# NUP98, Nuclear pore complex protein Nup98-Nup96, Bos taurus

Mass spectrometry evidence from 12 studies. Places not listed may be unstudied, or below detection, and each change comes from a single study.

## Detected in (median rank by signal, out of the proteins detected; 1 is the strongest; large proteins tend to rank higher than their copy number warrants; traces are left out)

* anterior pituitary | rank 1000 of 3800 (1 study)
* sperm | rank 990 of 2500 (1 study)
* MDBK cells (Bos taurus with Caprine alphaherpesvirus 1) | rank 1100 of 3100 (1 study)
* MDBK cells | rank 1200 of 3100 (1 study)
* blastocyst | rank 1100 of 2200 (2 studies)
* testis | rank 1800 of 4400 (1 study)
* rumen epithelium | rank 1500 of 3000 (1 study)
* myoblasts | rank 2300 of 4800 (1 study)
* arcuate nucleus | rank 2600 of 4300 (1 study)
* granulosa cells | rank 2700 of 4100 (1 study)
* kidney | rank 3300 of 5200 (1 study)

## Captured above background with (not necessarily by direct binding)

* immunoprecipitates from bovine testis; anti-alpha4s pull-down vs OX8 control antibody pull-down: 27x (n=4)